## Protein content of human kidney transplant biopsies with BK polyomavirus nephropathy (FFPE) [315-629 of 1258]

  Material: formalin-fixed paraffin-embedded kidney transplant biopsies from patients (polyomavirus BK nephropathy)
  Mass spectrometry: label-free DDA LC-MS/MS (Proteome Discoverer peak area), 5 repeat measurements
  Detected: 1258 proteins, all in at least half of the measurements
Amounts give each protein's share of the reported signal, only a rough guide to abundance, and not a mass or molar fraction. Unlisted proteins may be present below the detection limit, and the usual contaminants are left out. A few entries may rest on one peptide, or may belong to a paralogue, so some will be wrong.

gene	description	matched species	share (%)	found in
RBBP4	Histone-binding protein RBBP4	Homo sapiens	0.046	3/5
ABAT	4-aminobutyrate aminotransferase, mitochondrial	Homo sapiens	0.046	5/5
RNH1	Ribonuclease inhibitor	Homo sapiens	0.046	5/5
WDR1	WD repeat-containing protein 1	Homo sapiens	0.046	5/5
AMBP	Protein AMBP	Homo sapiens	0.046	5/5
HNRNPR	Heterogeneous nuclear ribonucleoprotein R	Homo sapiens	0.045	5/5
CS	Citrate synthase, mitochondrial	Homo sapiens	0.045	5/5
UBA1	Ubiquitin-like modifier-activating enzyme 1	Homo sapiens	0.045	5/5
RPL7	Large ribosomal subunit protein uL30	Homo sapiens	0.045	5/5
MME	Neprilysin	Homo sapiens	0.045	5/5
GPD1	Glycerol-3-phosphate dehydrogenase [NAD(+)], cytoplasmic	Homo sapiens	0.044	4/5
FSCN1	Fascin	Homo sapiens	0.044	5/5
CCT3	T-complex protein 1 subunit gamma	Homo sapiens	0.044	5/5
PDHB	Pyruvate dehydrogenase E1 component subunit beta, mitochondrial	Homo sapiens	0.044	5/5
GSTA1	Glutathione S-transferase A1	Homo sapiens	0.044	3/5
PRDX4	Peroxiredoxin-4	Homo sapiens	0.044	3/5
EEF1D	Elongation factor 1-delta	Homo sapiens	0.043	5/5
DPYSL2	Dihydropyrimidinase-related protein 2	Homo sapiens	0.043	5/5
NIPSNAP1	Protein NipSnap homolog 1	Homo sapiens	0.043	5/5
ATP5MG	ATP synthase F(0) complex subunit g, mitochondrial	Homo sapiens	0.043	5/5
RPL18	Large ribosomal subunit protein eL18	Homo sapiens	0.043	5/5
LRP2	Low-density lipoprotein receptor-related protein 2	Homo sapiens	0.043	4/5
RPL10	Large ribosomal subunit protein uL16	Homo sapiens	0.043	5/5
COL6A1	Collagen alpha-1(VI) chain	Homo sapiens	0.043	5/5
ASAH1	Acid ceramidase	Homo sapiens	0.043	5/5
F13A1	Coagulation factor XIII A chain	Homo sapiens	0.043	5/5
AKR7A2	Aflatoxin B1 aldehyde reductase member 2	Homo sapiens	0.042	5/5
RAB7A	Ras-related protein Rab-7a	Homo sapiens	0.042	5/5
HNRNPH1	Heterogeneous nuclear ribonucleoprotein H	Homo sapiens	0.042	5/5
P14996	Major capsid protein VP1	BK polyomavirus	0.042	3/5
ACO1	Cytoplasmic aconitate hydratase	Homo sapiens	0.042	5/5
ECHDC3	Enoyl-CoA hydratase domain-containing protein 3, mitochondrial	Homo sapiens	0.042	3/5
RPS24	Small ribosomal subunit protein eS24	Homo sapiens	0.042	5/5
RAP1B	Ras-related protein Rap-1b	Homo sapiens	0.042	5/5
STAT1	Signal transducer and activator of transcription 1-alpha/beta	Homo sapiens	0.041	5/5
MACROH2A1	Core histone macro-H2A.1	Homo sapiens	0.041	5/5
HIBADH	3-hydroxyisobutyrate dehydrogenase, mitochondrial	Homo sapiens	0.041	4/5
GLO1	Lactoylglutathione lyase	Homo sapiens	0.041	5/5
RAN	GTP-binding nuclear protein Ran	Homo sapiens	0.041	5/5
RPL27A	Large ribosomal subunit protein uL15	Homo sapiens	0.041	3/5
LUM	Lumican	Homo sapiens	0.041	5/5
CHDH	Choline dehydrogenase, mitochondrial	Homo sapiens	0.04	5/5
ATP5MF	ATP synthase F(0) complex subunit f, mitochondrial	Homo sapiens	0.04	5/5
SNRPB	Small nuclear ribonucleoprotein-associated proteins B and B'	Homo sapiens	0.04	5/5
BHMT	Betaine--homocysteine S-methyltransferase 1	Homo sapiens	0.04	4/5
TXN	Thioredoxin	Homo sapiens	0.04	5/5
APCS	Serum amyloid P-component	Homo sapiens	0.039	5/5
ERP44	Endoplasmic reticulum resident protein 44	Homo sapiens	0.039	5/5
SAR1A	Small COPII coat GTPase SAR1A	Homo sapiens	0.039	5/5
SEC22B	Vesicle-trafficking protein SEC22b	Homo sapiens	0.039	5/5
DPP4	Dipeptidyl peptidase 4	Homo sapiens	0.039	5/5
RPS6	Small ribosomal subunit protein eS6	Homo sapiens	0.039	3/5
RPS3A	Small ribosomal subunit protein eS1	Homo sapiens	0.039	5/5
FH	Fumarate hydratase, mitochondrial	Homo sapiens	0.038	5/5
AMACR	Alpha-methylacyl-CoA racemase	Homo sapiens	0.038	5/5
MT-ATP6	ATP synthase F(0) complex subunit a	Homo sapiens	0.038	4/5
RPS26	Small ribosomal subunit protein eS26	Homo sapiens	0.038	5/5
FERMT3	Fermitin family homolog 3	Homo sapiens	0.038	4/5
RPL12	Large ribosomal subunit protein uL11	Homo sapiens	0.038	5/5
PSMA4	Proteasome subunit alpha type-4	Homo sapiens	0.038	5/5
PSMA7	Proteasome subunit alpha type-7	Homo sapiens	0.038	5/5
NAT8	N-acetyltransferase 8	Homo sapiens	0.037	4/5
NACA	Nascent polypeptide-associated complex subunit alpha	Homo sapiens	0.037	5/5
SUB1	Activated RNA polymerase II transcriptional coactivator p15	Homo sapiens	0.037	4/5
AKR1C3	Aldo-keto reductase family 1 member C3	Homo sapiens	0.037	5/5
RPS25	Small ribosomal subunit protein eS25	Homo sapiens	0.037	4/5
RPL27	Large ribosomal subunit protein eL27	Homo sapiens	0.037	5/5
PCCA	Propionyl-CoA carboxylase alpha chain, mitochondrial	Homo sapiens	0.037	5/5
UQCRC1	Cytochrome b-c1 complex subunit 1, mitochondrial	Homo sapiens	0.037	5/5
S100A8	Protein S100-A8	Homo sapiens	0.037	4/5
CMBL	Carboxymethylenebutenolidase homolog	Homo sapiens	0.037	4/5
RBP4	Retinol-binding protein 4	Homo sapiens	0.037	3/5
PSMA6	Proteasome subunit alpha type-6	Homo sapiens	0.037	5/5
TTR	Transthyretin	Homo sapiens	0.036	4/5
RPL10A	Large ribosomal subunit protein uL1	Homo sapiens	0.036	4/5
IGHA1	Immunoglobulin heavy constant alpha 1	Homo sapiens	0.036	4/5
PSMB1	Proteasome subunit beta type-1	Homo sapiens	0.036	5/5
EEF1G	Elongation factor 1-gamma	Homo sapiens	0.036	5/5
TCP1	T-complex protein 1 subunit alpha	Homo sapiens	0.036	5/5
CCT4	T-complex protein 1 subunit delta	Homo sapiens	0.036	5/5
RPL26	Large ribosomal subunit protein uL24	Homo sapiens	0.036	4/5
KCTD12	BTB/POZ domain-containing protein KCTD12	Homo sapiens	0.036	5/5
PTGR1	Prostaglandin reductase 1	Homo sapiens	0.036	5/5
LASP1	LIM and SH3 domain protein 1	Homo sapiens	0.036	5/5
ADH5	Alcohol dehydrogenase class-3	Homo sapiens	0.035	5/5
SORD	Sorbitol dehydrogenase	Homo sapiens	0.035	4/5
PFKP	ATP-dependent 6-phosphofructokinase, platelet type	Homo sapiens	0.035	5/5
UMOD	Uromodulin	Homo sapiens	0.035	5/5
APOA4	Apolipoprotein A-IV	Homo sapiens	0.035	5/5
PSMA5	Proteasome subunit alpha type-5	Homo sapiens	0.035	5/5
CAPZA1	F-actin-capping protein subunit alpha-1	Homo sapiens	0.035	5/5
CFD	Complement factor D	Homo sapiens	0.035	3/5
DARS1	Aspartate--tRNA ligase, cytoplasmic	Homo sapiens	0.035	5/5
AK4	Adenylate kinase 4, mitochondrial	Homo sapiens	0.035	5/5
PSME2	Proteasome activator complex subunit 2	Homo sapiens	0.035	5/5
CRYL1	Lambda-crystallin homolog	Homo sapiens	0.035	5/5
CAPZB	F-actin-capping protein subunit beta	Homo sapiens	0.034	5/5
CLIC1	Chloride intracellular channel protein 1	Homo sapiens	0.034	5/5
TF	Serotransferrin	Homo sapiens	0.034	5/5
TYMP	Thymidine phosphorylase	Homo sapiens	0.034	4/5
PSME1	Proteasome activator complex subunit 1	Homo sapiens	0.034	5/5
ABHD14B	Putative protein-lysine deacylase ABHD14B	Homo sapiens	0.034	5/5
CORO1A	Coronin-1A	Homo sapiens	0.034	5/5
ALDH9A1	4-trimethylaminobutyraldehyde dehydrogenase	Homo sapiens	0.034	5/5
RAB1B	Ras-related protein Rab-1B	Homo sapiens	0.034	3/5
ARPC2	Actin-related protein 2/3 complex subunit 2	Homo sapiens	0.034	5/5
LTF	Lactotransferrin	Homo sapiens	0.034	4/5
TRA2B	Transformer-2 protein homolog beta	Homo sapiens	0.033	5/5
OAT	Ornithine aminotransferase, mitochondrial	Homo sapiens	0.033	4/5
FGA	Fibrinogen alpha chain	Homo sapiens	0.033	5/5
ACADS	Short-chain specific acyl-CoA dehydrogenase, mitochondrial	Homo sapiens	0.033	5/5
H1-6	Histone H1t	Homo sapiens	0.033	3/5
GGH	Gamma-glutamyl hydrolase	Homo sapiens	0.033	5/5
SLC25A13	Electrogenic aspartate/glutamate antiporter SLC25A13, mitochondrial	Homo sapiens	0.033	5/5
SLC25A1	Tricarboxylate transport protein, mitochondrial	Homo sapiens	0.033	5/5
RPL15	Large ribosomal subunit protein eL15	Homo sapiens	0.032	5/5
RAC2	Ras-related C3 botulinum toxin substrate 2	Homo sapiens	0.032	4/5
RPS9	Small ribosomal subunit protein uS4	Homo sapiens	0.032	5/5
ATP5F1D	ATP synthase F(1) complex subunit delta, mitochondrial	Homo sapiens	0.032	4/5
RPL13	Large ribosomal subunit protein eL13	Homo sapiens	0.032	5/5
CTSA	Lysosomal protective protein	Homo sapiens	0.032	4/5
PCCB	Propionyl-CoA carboxylase beta chain, mitochondrial	Homo sapiens	0.032	5/5
SFPQ	Splicing factor, proline- and glutamine-rich	Homo sapiens	0.032	5/5
DDOST	Dolichyl-diphosphooligosaccharide--protein glycosyltransferase 48 kDa subunit	Homo sapiens	0.032	5/5
ALDH1L1	Cytosolic 10-formyltetrahydrofolate dehydrogenase	Homo sapiens	0.031	4/5
EIF5A	Eukaryotic translation initiation factor 5A-1	Homo sapiens	0.031	5/5
PSMA1	Proteasome subunit alpha type-1	Homo sapiens	0.031	5/5
ATP5PB	ATP synthase peripheral stalk subunit b, mitochondrial	Homo sapiens	0.031	5/5
SFXN1	Sideroflexin-1	Homo sapiens	0.031	5/5
TAPBP	Tapasin	Homo sapiens	0.031	3/5
CARS1	Cysteine--tRNA ligase, cytoplasmic	Homo sapiens	0.031	4/5
C3	Complement C3	Homo sapiens	0.031	5/5
ELAVL1	ELAV-like protein 1	Homo sapiens	0.031	5/5
ADH1B	All-trans-retinol dehydrogenase [NAD(+)] ADH1B	Homo sapiens	0.031	5/5
GRHPR	Glyoxylate reductase/hydroxypyruvate reductase	Homo sapiens	0.031	5/5
CFHR1	Complement factor H-related protein 1	Homo sapiens	0.031	5/5
NDUFS1	NADH-ubiquinone oxidoreductase 75 kDa subunit, mitochondrial	Homo sapiens	0.031	5/5
RPS15A	Small ribosomal subunit protein uS8	Homo sapiens	0.031	5/5
VDAC3	Non-selective voltage-gated ion channel VDAC3	Homo sapiens	0.031	3/5
COX5A	Cytochrome c oxidase subunit 5A, mitochondrial	Homo sapiens	0.031	5/5
XRCC6	X-ray repair cross-complementing protein 6	Homo sapiens	0.031	5/5
SHMT2	Serine hydroxymethyltransferase, mitochondrial	Homo sapiens	0.03	4/5
COL1A1	Collagen alpha-1(I) chain	Homo sapiens	0.03	4/5
PCYOX1	Prenylcysteine oxidase 1	Homo sapiens	0.03	5/5
MZB1	Marginal zone B- and B1-cell-specific protein	Homo sapiens	0.03	4/5
ARHGDIB	Rho GDP-dissociation inhibitor 2	Homo sapiens	0.03	4/5
ATP6V1E1	V-type proton ATPase subunit E 1	Homo sapiens	0.03	5/5
ACSF2	Medium-chain acyl-CoA ligase ACSF2, mitochondrial	Homo sapiens	0.03	5/5
PIGR	Polymeric immunoglobulin receptor	Homo sapiens	0.03	4/5
SUCLG1	Succinate--CoA ligase [ADP/GDP-forming] subunit alpha, mitochondrial	Homo sapiens	0.03	4/5
TNC	Tenascin	Homo sapiens	0.03	5/5
EEF1B2	Elongation factor 1-beta	Homo sapiens	0.029	5/5
PSMA2	Proteasome subunit alpha type-2	Homo sapiens	0.029	5/5
LGALS3	Galectin-3	Homo sapiens	0.029	5/5
NDUFS3	NADH dehydrogenase [ubiquinone] iron-sulfur protein 3, mitochondrial	Homo sapiens	0.029	5/5
SQOR	Sulfide:quinone oxidoreductase, mitochondrial	Homo sapiens	0.029	5/5
PGAM1	Phosphoglycerate mutase 1	Homo sapiens	0.029	5/5
DHRS4	Dehydrogenase/reductase SDR family member 4	Homo sapiens	0.029	4/5
HGD	Homogentisate 1,2-dioxygenase	Homo sapiens	0.029	4/5
PC	Pyruvate carboxylase, mitochondrial	Homo sapiens	0.029	4/5
CSTB	Cystatin-B	Homo sapiens	0.029	5/5
API5	Apoptosis inhibitor 5	Homo sapiens	0.029	4/5
MVP	Major vault protein	Homo sapiens	0.029	5/5
HSPG2	Basement membrane-specific heparan sulfate proteoglycan core protein	Homo sapiens	0.029	5/5
CLU	Clusterin	Homo sapiens	0.028	5/5
VTN	Vitronectin	Homo sapiens	0.028	4/5
HPR	Haptoglobin-related protein	Homo sapiens	0.028	3/5
GGT3P	Putative glutathione hydrolase 3 proenzyme	Homo sapiens	0.028	4/5
HNRNPH2	Heterogeneous nuclear ribonucleoprotein H2	Homo sapiens	0.028	3/5
COL4A1	Collagen alpha-1(IV) chain	Homo sapiens	0.028	5/5
DCXR	L-xylulose reductase	Homo sapiens	0.028	4/5
EMILIN1	EMILIN-1	Homo sapiens	0.028	4/5
AK3	GTP:AMP phosphotransferase AK3, mitochondrial	Homo sapiens	0.027	5/5
CCT8	T-complex protein 1 subunit theta	Homo sapiens	0.027	5/5
NARS1	Asparagine--tRNA ligase, cytoplasmic	Homo sapiens	0.027	5/5
COTL1	Coactosin-like protein	Homo sapiens	0.027	5/5
ANXA11	Annexin A11	Homo sapiens	0.027	5/5
RPN2	Dolichyl-diphosphooligosaccharide--protein glycosyltransferase subunit 2	Homo sapiens	0.027	5/5
ACSL1	Long-chain-fatty-acid--CoA ligase 1	Homo sapiens	0.027	5/5
COX4I1	Cytochrome c oxidase subunit 4 isoform 1, mitochondrial	Homo sapiens	0.027	5/5
NCL	Nucleolin	Homo sapiens	0.027	5/5
TALDO1	Transaldolase	Homo sapiens	0.027	5/5
CIRBP	Cold-inducible RNA-binding protein	Homo sapiens	0.027	4/5
HNRNPUL2	Heterogeneous nuclear ribonucleoprotein U-like protein 2	Homo sapiens	0.027	5/5
HNRNPF	Heterogeneous nuclear ribonucleoprotein F	Homo sapiens	0.027	5/5
AGXT2	Alanine--glyoxylate aminotransferase 2, mitochondrial	Homo sapiens	0.027	4/5
DAB2	Disabled homolog 2	Homo sapiens	0.027	4/5
EPX	Eosinophil peroxidase	Homo sapiens	0.026	3/5
SERPINH1	Serpin H1	Homo sapiens	0.026	5/5
GNB1	Guanine nucleotide-binding protein G(I)/G(S)/G(T) subunit beta-1	Homo sapiens	0.026	5/5
PDIA4	Protein disulfide-isomerase A4	Homo sapiens	0.026	5/5
SDHB	Succinate dehydrogenase [ubiquinone] iron-sulfur subunit, mitochondrial	Homo sapiens	0.026	5/5
CYB5A	Cytochrome b5	Homo sapiens	0.026	5/5
NONO	Non-POU domain-containing octamer-binding protein	Homo sapiens	0.026	5/5
DDX3X	ATP-dependent RNA helicase DDX3X	Homo sapiens	0.026	4/5
RPS20	Small ribosomal subunit protein uS10	Homo sapiens	0.026	5/5
RPL31	Large ribosomal subunit protein eL31	Homo sapiens	0.026	4/5
RAB5B	Ras-related protein Rab-5B	Homo sapiens	0.026	3/5
DPYSL3	Dihydropyrimidinase-related protein 3	Homo sapiens	0.026	4/5
OCIAD2	OCIA domain-containing protein 2	Homo sapiens	0.026	4/5
NPM1	Nucleophosmin	Homo sapiens	0.026	5/5
TPP1	Tripeptidyl-peptidase 1	Homo sapiens	0.026	5/5
FTH1	Ferritin heavy chain	Homo sapiens	0.025	5/5
NDUFS2	NADH dehydrogenase [ubiquinone] iron-sulfur protein 2, mitochondrial	Homo sapiens	0.025	5/5
SEPTIN2	Septin-2	Homo sapiens	0.025	5/5
FUBP1	Far upstream element-binding protein 1	Homo sapiens	0.025	5/5
OGDH	2-oxoglutarate dehydrogenase complex component E1	Homo sapiens	0.025	5/5
ILF3	Interleukin enhancer-binding factor 3	Homo sapiens	0.025	5/5
CAPN1	Calpain-1 catalytic subunit	Homo sapiens	0.025	5/5
ANP32CP	Putative uncharacterized protein ANP32CP	Homo sapiens	0.025	4/5
WARS1	Tryptophan--tRNA ligase, cytoplasmic	Homo sapiens	0.025	3/5
RTN4	Reticulon-4	Homo sapiens	0.025	4/5
EPHX1	Epoxide hydrolase 1	Homo sapiens	0.025	5/5
UQCRFS1	Cytochrome b-c1 complex subunit Rieske, mitochondrial	Homo sapiens	0.025	5/5
SERPINA3	Alpha-1-antichymotrypsin	Homo sapiens	0.025	5/5
TKFC	Triokinase/FMN cyclase	Homo sapiens	0.024	5/5
ACADSB	Short/branched chain specific acyl-CoA dehydrogenase, mitochondrial	Homo sapiens	0.024	4/5
RPS19	Small ribosomal subunit protein eS19	Homo sapiens	0.024	4/5
CAP1	Adenylyl cyclase-associated protein 1	Homo sapiens	0.024	5/5
ARPC3	Actin-related protein 2/3 complex subunit 3	Homo sapiens	0.024	4/5
GLYAT	Glycine N-acyltransferase	Homo sapiens	0.024	4/5
GLRX	Glutaredoxin-1	Homo sapiens	0.024	4/5
IDH1	Isocitrate dehydrogenase [NADP] cytoplasmic	Homo sapiens	0.024	5/5
PSMB3	Proteasome subunit beta type-3	Homo sapiens	0.024	5/5
PRKCSH	Glucosidase 2 subunit beta	Homo sapiens	0.024	5/5
IDH3A	Isocitrate dehydrogenase [NAD] subunit alpha, mitochondrial	Homo sapiens	0.024	4/5
HNRNPA0	Heterogeneous nuclear ribonucleoprotein A0	Homo sapiens	0.024	4/5
AQP1	Aquaporin-1	Homo sapiens	0.024	5/5
RPL18A	Large ribosomal subunit protein eL20	Homo sapiens	0.024	4/5
TINAGL1	Tubulointerstitial nephritis antigen-like	Homo sapiens	0.024	5/5
F9	Coagulation factor IX	Homo sapiens	0.024	4/5
ADD1	Alpha-adducin	Homo sapiens	0.024	4/5
LAMP1	Lysosome-associated membrane glycoprotein 1	Homo sapiens	0.024	5/5
TWF2	Twinfilin-2	Homo sapiens	0.024	5/5
SLC3A2	Amino acid transporter heavy chain SLC3A2	Homo sapiens	0.024	4/5
STX7	Syntaxin-7	Homo sapiens	0.024	5/5
GDA	Guanine deaminase	Homo sapiens	0.024	4/5
CORO1B	Coronin-1B	Homo sapiens	0.023	4/5
MGST1	Microsomal glutathione S-transferase 1	Homo sapiens	0.023	5/5
UGP2	UTP--glucose-1-phosphate uridylyltransferase	Homo sapiens	0.023	5/5
RAB2A	Ras-related protein Rab-2A	Homo sapiens	0.023	5/5
PGRMC2	Membrane-associated progesterone receptor component 2	Homo sapiens	0.023	5/5
SNX2	Sorting nexin-2	Homo sapiens	0.023	5/5
MTCH2	Mitochondrial carrier homolog 2	Homo sapiens	0.023	4/5
NDUFB10	NADH dehydrogenase [ubiquinone] 1 beta subcomplex subunit 10	Homo sapiens	0.023	5/5
PEPD	Xaa-Pro dipeptidase	Homo sapiens	0.023	5/5
RPN1	Dolichyl-diphosphooligosaccharide--protein glycosyltransferase subunit 1	Homo sapiens	0.023	5/5
BSG	Basigin	Homo sapiens	0.023	5/5
TGFBI	Transforming growth factor-beta-induced protein ig-h3	Homo sapiens	0.023	5/5
SNRPD1	Small nuclear ribonucleoprotein Sm D1	Homo sapiens	0.023	5/5
CPQ	Carboxypeptidase Q	Homo sapiens	0.023	5/5
CCT7	T-complex protein 1 subunit eta	Homo sapiens	0.023	4/5
NDUFB4	NADH dehydrogenase [ubiquinone] 1 beta subcomplex subunit 4	Homo sapiens	0.023	4/5
ETHE1	Persulfide dioxygenase ETHE1, mitochondrial	Homo sapiens	0.023	5/5
ACTR1A	Alpha-centractin	Homo sapiens	0.023	5/5
RPL8	Large ribosomal subunit protein uL2	Homo sapiens	0.023	5/5
SND1	Staphylococcal nuclease domain-containing protein 1	Homo sapiens	0.023	5/5
S100A4	Protein S100-A4	Homo sapiens	0.023	4/5
UBR4	E3 ubiquitin-protein ligase UBR4	Homo sapiens	0.023	3/5
DAD1	Dolichyl-diphosphooligosaccharide--protein glycosyltransferase subunit DAD1	Homo sapiens	0.022	5/5
MCCC1	Methylcrotonoyl-CoA carboxylase subunit alpha, mitochondrial	Homo sapiens	0.022	4/5
PRMT1	Protein arginine N-methyltransferase 1	Homo sapiens	0.022	5/5
SPTAN1	Spectrin alpha chain, non-erythrocytic 1	Homo sapiens	0.022	5/5
AP1B1	AP-1 complex subunit beta-1	Homo sapiens	0.022	4/5
VPS35	Vacuolar protein sorting-associated protein 35	Homo sapiens	0.022	5/5
MSRA	Mitochondrial peptide methionine sulfoxide reductase	Homo sapiens	0.022	4/5
CALD1	Caldesmon	Homo sapiens	0.022	5/5
MPO	Myeloperoxidase	Homo sapiens	0.022	4/5
CNN3	Calponin-3	Homo sapiens	0.022	5/5
ZYX	Zyxin	Homo sapiens	0.022	4/5
XRCC5	X-ray repair cross-complementing protein 5	Homo sapiens	0.022	5/5
IGKV4-1	Immunoglobulin kappa variable 4-1	Homo sapiens	0.022	3/5
IGHV3-66	Immunoglobulin heavy variable 3-66	Homo sapiens	0.022	5/5
NIT2	Omega-amidase NIT2	Homo sapiens	0.022	5/5
FAM120A	Constitutive coactivator of PPAR-gamma-like protein 1	Homo sapiens	0.022	4/5
C1QBP	Complement component 1 Q subcomponent-binding protein, mitochondrial	Homo sapiens	0.022	5/5
PDZK1	Na(+)/H(+) exchange regulatory cofactor NHE-RF3	Homo sapiens	0.022	3/5
GNA13	Guanine nucleotide-binding protein subunit alpha-13	Homo sapiens	0.022	3/5
JUP	Junction plakoglobin	Homo sapiens	0.021	5/5
GDI1	Rab GDP dissociation inhibitor alpha	Homo sapiens	0.021	3/5
SERPINC1	Antithrombin-III	Homo sapiens	0.021	5/5
MTARC2	Mitochondrial amidoxime reducing component 2	Homo sapiens	0.021	4/5
SERPINB6	Serpin B6	Homo sapiens	0.021	5/5
MAOB	Amine oxidase [flavin-containing] B	Homo sapiens	0.021	5/5
PARVA	Alpha-parvin	Homo sapiens	0.021	5/5
CD44	CD44 antigen	Homo sapiens	0.021	4/5
RPLP2	Large ribosomal subunit protein P2	Homo sapiens	0.021	5/5
TMED9	Transmembrane emp24 domain-containing protein 9	Homo sapiens	0.021	4/5
FGB	Fibrinogen beta chain	Homo sapiens	0.021	5/5
ERP29	Endoplasmic reticulum resident protein 29	Homo sapiens	0.021	5/5
TMED2	Transmembrane emp24 domain-containing protein 2	Homo sapiens	0.021	5/5
SERPINB1	Leukocyte elastase inhibitor	Homo sapiens	0.021	5/5
GIMAP4	GTPase IMAP family member 4	Homo sapiens	0.021	4/5
LMNB2	Lamin-B2	Homo sapiens	0.021	5/5
ST13P4	Putative protein FAM10A4	Homo sapiens	0.021	5/5
SPTBN1	Spectrin beta chain, non-erythrocytic 1	Homo sapiens	0.021	5/5
FGG	Fibrinogen gamma chain	Homo sapiens	0.021	5/5
PGD	6-phosphogluconate dehydrogenase, decarboxylating	Homo sapiens	0.021	5/5
COL14A1	Collagen alpha-1(XIV) chain	Homo sapiens	0.021	5/5
SRSF1	Serine/arginine-rich splicing factor 1	Homo sapiens	0.021	4/5
COL4A2	Collagen alpha-2(IV) chain	Homo sapiens	0.021	5/5
UQCRB	Cytochrome b-c1 complex subunit 7	Homo sapiens	0.021	5/5
APEH	Acylamino-acid-releasing enzyme	Homo sapiens	0.02	5/5
RPS27	Small ribosomal subunit protein eS27	Homo sapiens	0.02	4/5
FBP2	Fructose-1,6-bisphosphatase isozyme 2	Homo sapiens	0.02	3/5
OGN	Mimecan	Homo sapiens	0.02	5/5
LGALS3BP	Galectin-3-binding protein	Homo sapiens	0.02	4/5
DSP	Desmoplakin	Homo sapiens	0.02	5/5
MCCC2	Methylcrotonoyl-CoA carboxylase beta chain, mitochondrial	Homo sapiens	0.02	5/5
CTSG	Cathepsin G	Homo sapiens	0.02	4/5
TOR1AIP1	Torsin-1A-interacting protein 1	Homo sapiens	0.02	4/5
APEX1	DNA repair nuclease/redox regulator APEX1	Homo sapiens	0.02	5/5
S100A9	Protein S100-A9	Homo sapiens	0.02	4/5
GOT1	Aspartate aminotransferase, cytoplasmic	Homo sapiens	0.02	5/5
GLS	Glutaminase kidney isoform, mitochondrial	Homo sapiens	0.02	5/5